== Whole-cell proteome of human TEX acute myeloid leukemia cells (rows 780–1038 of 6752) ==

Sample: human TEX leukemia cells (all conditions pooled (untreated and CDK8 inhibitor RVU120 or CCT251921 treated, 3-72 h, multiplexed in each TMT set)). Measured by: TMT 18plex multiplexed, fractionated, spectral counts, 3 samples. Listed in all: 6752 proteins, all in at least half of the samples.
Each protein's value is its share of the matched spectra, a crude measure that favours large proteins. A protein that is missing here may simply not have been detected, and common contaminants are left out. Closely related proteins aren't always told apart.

Rank	Gene	Protein	Amount (%)
780	TMOD1/TMOD3	Tropomodulin-1	0.03
781	SKIC3	Superkiller complex protein 3	0.03
782	ZC3HAV1	Zinc finger CCCH-type antiviral protein 1	0.03
783	UBE2L5/UBE2L3	Ubiquitin-conjugating enzyme E2 L5	0.03
784	PITPNB	Phosphatidylinositol transfer protein beta isoform	0.03
785	ALDH6A1	Methylmalonate-semialdehyde/malonate-semialdehyde dehydrogenase [acylating], mitochondrial	0.03
786	PMPCA	Mitochondrial-processing peptidase subunit alpha	0.03
787	KIF2A	Kinesin-like protein KIF2A	0.03
788	RAB3B/RAB8A/RAB3C	Ras-related protein Rab-3B	0.03
789	AKAP9	A-kinase anchor protein 9	0.03
790	NUP107	Nuclear pore complex protein Nup107	0.03
791	VCAM1/CENPF	Vascular cell adhesion protein 1	0.03
792	SEPTIN6	Septin-6	0.03
793	ELAC2	Zinc phosphodiesterase ELAC protein 2	0.03
794	GLRX3	Glutaredoxin-3	0.03
795	NDUFS2	NADH dehydrogenase [ubiquinone] iron-sulfur protein 2, mitochondrial	0.03
796	HNRNPA0	Heterogeneous nuclear ribonucleoprotein A0	0.03
797	PSMA6	Proteasome subunit alpha type-6	0.03
798	ATP6V1E1/ATP6V1E2	V-type proton ATPase subunit E 1	0.03
799	PTMA	Prothymosin alpha	0.03
800	ATP5F1C	ATP synthase F(1) complex subunit gamma, mitochondrial	0.03
801	SNRPB/SNRPN	Small nuclear ribonucleoprotein-associated proteins B and B'	0.03
802	SLC25A3	Solute carrier family 25 member 3	0.03
803	SEPTIN2	Septin-2	0.03
804	EIF3J	Eukaryotic translation initiation factor 3 subunit J	0.03
805	LARP1	La-related protein 1	0.03
806	APBB1IP	Amyloid beta A4 precursor protein-binding family B member 1-interacting protein	0.03
807	ADH5	Alcohol dehydrogenase class-3	0.03
808	RPL19	Large ribosomal subunit protein eL19	0.03
809	PSMA3	Proteasome subunit alpha type-3	0.03
810	GRN	Progranulin	0.03
811	ETF1	Eukaryotic peptide chain release factor subunit 1	0.03
812	UMPS	Uridine 5'-monophosphate synthase	0.03
813	LNPEP	Leucyl-cystinyl aminopeptidase	0.03
814	UBE2O	(E3-independent) E2 ubiquitin-conjugating enzyme	0.03
815	WAS	Actin nucleation-promoting factor WAS	0.03
816	SEC24C	Protein transport protein Sec24C	0.03
817	ALYREF	THO complex subunit 4	0.029
818	DIS3	Exosome complex exonuclease RRP44	0.029
819	CELF2	CUGBP Elav-like family member 2	0.029
820	PIK3C3	Phosphatidylinositol 3-kinase catalytic subunit type 3	0.029
821	NCF4	Neutrophil cytosol factor 4	0.029
822	STXBP1/STXBP2	Syntaxin-binding protein 1	0.029
823	STK26	Serine/threonine-protein kinase 26	0.029
824	SMARCA4	SWI/SNF-related matrix-associated actin-dependent regulator of chromatin subfamily A member 4	0.029
825	CUX2/CUX1	Homeobox protein cut-like 2	0.029
826	MIF	Macrophage migration inhibitory factor	0.029
827	GFM1	Elongation factor G, mitochondrial	0.029
828	PCMT1	Protein-L-isoaspartate(D-aspartate) O-methyltransferase	0.029
829	TBCA	Tubulin-specific chaperone A	0.029
830	RPL8	Large ribosomal subunit protein uL2	0.029
831	UPF2	Regulator of nonsense transcripts 2	0.029
832	PAPSS1	Bifunctional 3'-phosphoadenosine 5'-phosphosulfate synthase 1	0.029
833	SMC6	Structural maintenance of chromosomes protein 6	0.029
834	SUPV3L1	ATP-dependent RNA helicase SUPV3L1, mitochondrial	0.029
835	DNAJB11	DnaJ homolog subfamily B member 11	0.029
836	DIDO1	Death-inducer obliterator 1	0.029
837	ACOT7/ACOT7L	Cytosolic acyl coenzyme A thioester hydrolase	0.029
838	HTATSF1	17S U2 SnRNP complex component HTATSF1	0.029
839	TRIM25	E3 ubiquitin/ISG15 ligase TRIM25	0.029
840	RHOA/RHOB	Transforming protein RhoA	0.029
841	SRSF6	Serine/arginine-rich splicing factor 6	0.029
842	PPP4R3A	Serine/threonine-protein phosphatase 4 regulatory subunit 3A	0.029
843	SRSF7	Serine/arginine-rich splicing factor 7	0.029
844	EP300	Histone acetyltransferase p300	0.029
845	FAM98B	Protein FAM98B	0.029
846	COTL1	Coactosin-like protein	0.029
847	EEF1B2	Elongation factor 1-beta	0.029
848	RAB14	Ras-related protein Rab-14	0.029
849	POLA1	DNA polymerase alpha catalytic subunit	0.029
850	GFPT2/GFPT1	Glutamine--fructose-6-phosphate aminotransferase [isomerizing] 2	0.029
851	EIF2S3/EIF2S3B	Eukaryotic translation initiation factor 2 subunit 3	0.029
852	HDGFL2	Hepatoma-derived growth factor-related protein 2	0.029
853	CHD1L	Chromodomain-helicase-DNA-binding protein 1-like	0.029
854	CCDC88A	Girdin	0.029
855	ARRB2/ARR3	Beta-arrestin-2	0.029
856	EIF5	Eukaryotic translation initiation factor 5	0.029
857	PI4KAP2/PI4KA/PI4KAP1	Putative phosphatidylinositol 4-kinase alpha-like protein P2	0.028
858	HEXA	Beta-hexosaminidase subunit alpha	0.028
859	RNPS1	RNA-binding protein with serine-rich domain 1	0.028
860	ABCF2	ATP-binding cassette sub-family F member 2	0.028
861	NUP188	Nucleoporin NUP188	0.028
862	USP47	Ubiquitin carboxyl-terminal hydrolase 47	0.028
863	HSPG2	Basement membrane-specific heparan sulfate proteoglycan core protein	0.028
864	ERH	Enhancer of rudimentary homolog	0.028
865	NOP2	28S rRNA (cytosine(4447)-C(5))-methyltransferase	0.028
866	PRKAR1A	cAMP-dependent protein kinase type I-alpha regulatory subunit	0.028
867	NCAPG	Condensin complex subunit 3	0.028
868	RPL18A	Large ribosomal subunit protein eL20	0.028
869	SKP1	S-phase kinase-associated protein 1	0.028
870	EPB41	Protein 4.1	0.028
871	DDOST	Dolichyl-diphosphooligosaccharide--protein glycosyltransferase 48 kDa subunit	0.028
872	STK4	Serine/threonine-protein kinase 4	0.028
873	CPD	Carboxypeptidase D	0.028
874	PLIN3	Perilipin-3	0.028
875	RALY	RNA-binding protein Raly	0.028
876	RBM12B	RNA-binding protein 12B	0.028
877	BAX	Apoptosis regulator BAX	0.028
878	SH3BGRL	Adapter SH3BGRL	0.028
879	S100A4	Protein S100-A4	0.028
880	ANXA1	Annexin A1	0.028
881	LIG3	DNA ligase 3	0.028
882	LMAN2	Vesicular integral-membrane protein VIP36	0.028
883	RBM28	RNA-binding protein 28	0.028
884	TPT1/TPT1P8	Translationally-controlled tumor protein	0.028
885	PRMT5	Protein arginine N-methyltransferase 5	0.028
886	TBL3	Transducin beta-like protein 3	0.028
887	NUP160	Nuclear pore complex protein Nup160	0.028
888	SACM1L	Phosphatidylinositol-3-phosphatase SAC1	0.028
889	MANF	Mesencephalic astrocyte-derived neurotrophic factor	0.028
890	GNB3/GNB1	Guanine nucleotide-binding protein G(I)/G(S)/G(T) subunit beta-3	0.028
891	IVD	Isovaleryl-CoA dehydrogenase, mitochondrial	0.028
892	IL16	Pro-interleukin-16	0.028
893	PRAM1	PML-RARA-regulated adapter molecule 1	0.028
894	WIPF1	WAS/WASL-interacting protein family member 1	0.028
895	PYGB	Glycogen phosphorylase, brain form	0.028
896	ADNP	Activity-dependent neuroprotector homeobox protein	0.028
897	EIF3F	Eukaryotic translation initiation factor 3 subunit F	0.028
898	NRDC	Nardilysin	0.028
899	EIF3H	Eukaryotic translation initiation factor 3 subunit H	0.028
900	NIFK	MKI67 FHA domain-interacting nucleolar phosphoprotein	0.028
901	PCBP4/PCBP1	Poly(rC)-binding protein 4	0.028
902	ARHGDIA	Rho GDP-dissociation inhibitor 1	0.028
903	GSTK1	Glutathione S-transferase kappa 1	0.028
904	THOC1	THO complex subunit 1	0.027
905	EXOC5	Exocyst complex component 5	0.027
906	SRSF9	Serine/arginine-rich splicing factor 9	0.027
907	RPAP3	RNA polymerase II-associated protein 3	0.027
908	EIF3M	Eukaryotic translation initiation factor 3 subunit M	0.027
909	ARHGEF6	Rho guanine nucleotide exchange factor 6	0.027
910	RBM26	RNA-binding protein 26	0.027
911	CNBP	CCHC-type zinc finger nucleic acid binding protein	0.027
912	COPS2	COP9 signalosome complex subunit 2	0.027
913	SNX2	Sorting nexin-2	0.027
914	U2AF2	Splicing factor U2AF 65 kDa subunit	0.027
915	CHAMP1	Chromosome alignment-maintaining phosphoprotein 1	0.027
916	SMARCD3/SMARCD2	SWI/SNF-related matrix-associated actin-dependent regulator of chromatin subfamily D member 3	0.027
917	SYK	Tyrosine-protein kinase SYK	0.027
918	MOV10	Helicase MOV-10	0.027
919	SF3A2	Splicing factor 3A subunit 2	0.027
920	CTNNBL1	Beta-catenin-like protein 1	0.027
921	DNAJC9	DnaJ homolog subfamily C member 9	0.027
922	IGF2BP3	Insulin-like growth factor 2 mRNA-binding protein 3	0.027
923	ZFR	Zinc finger RNA-binding protein	0.027
924	PTPN11	Tyrosine-protein phosphatase non-receptor type 11	0.027
925	CHD1	Chromodomain-helicase-DNA-binding protein 1	0.027
926	PLAA	Phospholipase A-2-activating protein	0.027
927	MOGS	Mannosyl-oligosaccharide glucosidase	0.027
928	UBE2I	SUMO-conjugating enzyme UBC9	0.027
929	ITGAL	Integrin alpha-L	0.027
930	COMT	Catechol O-methyltransferase	0.027
931	ANP32B	Acidic leucine-rich nuclear phosphoprotein 32 family member B	0.027
932	PSMD13	26S proteasome non-ATPase regulatory subunit 13	0.027
933	GBF1	Golgi-specific brefeldin A-resistance guanine nucleotide exchange factor 1	0.027
934	PRDX3	Thioredoxin-dependent peroxide reductase, mitochondrial	0.027
935	TRMT10C	tRNA methyltransferase 10 homolog C	0.027
936	GALK1	Galactokinase	0.027
937	RCC1	Regulator of chromosome condensation	0.027
938	CALU	Calumenin	0.027
939	RPS17	Small ribosomal subunit protein eS17	0.027
940	STAG2	Cohesin subunit SA-2	0.027
941	GLO1	Lactoylglutathione lyase	0.027
942	NAMPT	Nicotinamide phosphoribosyltransferase	0.027
943	PSME3	Proteasome activator complex subunit 3	0.027
944	GPHN	Gephyrin	0.027
945	RAB3GAP1	Rab3 GTPase-activating protein catalytic subunit	0.027
946	DNAJC2	DnaJ homolog subfamily C member 2	0.027
947	ARPC1B	Actin-related protein 2/3 complex subunit 1B	0.027
948	CRKL	Crk-like protein	0.027
949	ERP44	Endoplasmic reticulum resident protein 44	0.027
950	CPSF6	Cleavage and polyadenylation specificity factor subunit 6	0.027
951	PRPF31	U4/U6 small nuclear ribonucleoprotein Prp31	0.027
952	TXLNA	Alpha-taxilin	0.027
953	RO60	RNA-binding protein RO60	0.027
954	UBA7	Ubiquitin-like modifier-activating enzyme 7	0.027
955	PELP1	Proline-, glutamic acid- and leucine-rich protein 1	0.027
956	ZZEF1	Zinc finger ZZ-type and EF-hand domain-containing protein 1	0.027
957	BOP1	Ribosome biogenesis protein BOP1	0.027
958	TPM3	Tropomyosin alpha-3 chain	0.027
959	NHERF1	Na(+)/H(+) exchange regulatory cofactor NHE-RF1	0.026
960	RPS21	Small ribosomal subunit protein eS21	0.026
961	CDK6	Cyclin-dependent kinase 6	0.026
962	FABP5P3/FABP5	Putative fatty acid-binding protein 5-like protein 3	0.026
963	NSFL1C	NSFL1 cofactor p47	0.026
964	MAT2B	Methionine adenosyltransferase 2 subunit beta	0.026
965	RAB6A/RAB6D	Ras-related protein Rab-6A	0.026
966	CPSF2	Cleavage and polyadenylation specificity factor subunit 2	0.026
967	GLOD4	Glyoxalase domain-containing protein 4	0.026
968	KIF4A/KIF4B/KIF6	Chromosome-associated kinesin KIF4A	0.026
969	NDUFV1	NADH dehydrogenase [ubiquinone] flavoprotein 1, mitochondrial	0.026
970	ZW10	Centromere/kinetochore protein zw10 homolog	0.026
971	DLD	Dihydrolipoyl dehydrogenase, mitochondrial	0.026
972	TXNRD1	Thioredoxin reductase 1, cytoplasmic	0.026
973	PPM1G	Protein phosphatase 1G	0.026
974	ACTL6B/ACTL6A	Actin-like protein 6B	0.026
975	ARHGAP4	Rho GTPase-activating protein 4	0.026
976	TIMM44	Mitochondrial import inner membrane translocase subunit TIM44	0.026
977	LRPAP1	Alpha-2-macroglobulin receptor-associated protein	0.026
978	PUS7	Pseudouridylate synthase 7 homolog	0.026
979	RAB25/RAB11A/RAB11B	Ras-related protein Rab-25	0.026
980	RPS15	Small ribosomal subunit protein uS19	0.026
981	DNAJB1	DnaJ homolog subfamily B member 1	0.026
982	API5	Apoptosis inhibitor 5	0.026
983	SNX6	Sorting nexin-6	0.026
984	ADSL	Adenylosuccinate lyase	0.026
985	UBAP2L	Ubiquitin-associated protein 2-like	0.026
986	EXOC7	Exocyst complex component 7	0.026
987	VDAC3	Non-selective voltage-gated ion channel VDAC3	0.026
988	SLC38A10	Solute carrier family 38 member 10	0.026
989	PSMA5	Proteasome subunit alpha type-5	0.026
990	MCCC2	Methylcrotonoyl-CoA carboxylase beta chain, mitochondrial	0.026
991	CYRIB	CYFIP-related Rac1 interactor B	0.026
992	BCR	Breakpoint cluster region protein	0.026
993	ATRX	Transcriptional regulator ATRX	0.026
994	THOC2	THO complex subunit 2	0.026
995	H2BC11/H2BC21	Histone H2B type 1-J	0.026
996	BZW1	eIF5-mimic protein 2	0.026
997	APMAP	Adipocyte plasma membrane-associated protein	0.026
998	ATP5PD	ATP synthase peripheral stalk subunit d, mitochondrial	0.026
999	ASAH1	Acid ceramidase	0.026
1000	NAA35	N-alpha-acetyltransferase 35, NatC auxiliary subunit	0.026
1001	GSS	Glutathione synthetase	0.026
1002	HDAC2	Histone deacetylase 2	0.026
1003	LUC7L3	Luc7-like protein 3	0.026
1004	MMS19	MMS19 nucleotide excision repair protein homolog	0.026
1005	CORO1C	Coronin-1C	0.026
1006	UTP6	U3 small nucleolar RNA-associated protein 6 homolog	0.025
1007	RNASET2	Ribonuclease T2	0.025
1008	DRG1	Developmentally-regulated GTP-binding protein 1	0.025
1009	CEBPZ	CCAAT/enhancer-binding protein zeta	0.025
1010	CTPS1	CTP synthase 1	0.025
1011	RAP1GDS1	Rap1 GTPase-GDP dissociation stimulator 1	0.025
1012	FANCI	Fanconi anemia group I protein	0.025
1013	UQCRC2	Cytochrome b-c1 complex subunit 2, mitochondrial	0.025
1014	SCFD1	Sec1 family domain-containing protein 1	0.025
1015	PTPN23	Tyrosine-protein phosphatase non-receptor type 23	0.025
1016	ATP6V1H	V-type proton ATPase subunit H	0.025
1017	SAMM50	Sorting and assembly machinery component 50 homolog	0.025
1018	DNAI7/DEF6	Dynein axonemal intermediate chain 7	0.025
1019	DHX29	ATP-dependent RNA helicase DHX29	0.025
1020	LSG1	Large subunit GTPase 1 homolog	0.025
1021	FOCAD	Focadhesin	0.025
1022	NUCKS1	Nuclear ubiquitous casein and cyclin-dependent kinase substrate 1	0.025
1023	RAD23B	UV excision repair protein RAD23 homolog B	0.025
1024	STAT3	Signal transducer and activator of transcription 3	0.025
1025	SNX1	Sorting nexin-1	0.025
1026	NAA10/NAA11	N-alpha-acetyltransferase 10	0.025
1027	CLPP	ATP-dependent Clp protease proteolytic subunit, mitochondrial	0.025
1028	VRK1	Serine/threonine-protein kinase VRK1	0.025
1029	PPA2	Inorganic pyrophosphatase 2, mitochondrial	0.025
1030	RPL11	Large ribosomal subunit protein uL5	0.025
1031	ACSL4	Long-chain-fatty-acid--CoA ligase 4	0.025
1032	RNMT	mRNA cap guanine-N(7) methyltransferase	0.025
1033	FKBP3	Peptidyl-prolyl cis-trans isomerase FKBP3	0.025
1034	DLST	Dihydrolipoyllysine-residue succinyltransferase component of 2-oxoglutarate dehydrogenase complex, mitochondrial	0.025
1035	CSTF2T	Cleavage stimulation factor subunit 2 tau variant	0.025
1036	PALD1	Paladin	0.025
1037	ZC3H15	Zinc finger CCCH domain-containing protein 15	0.025
1038	TBCB	Tubulin-folding cofactor B	0.025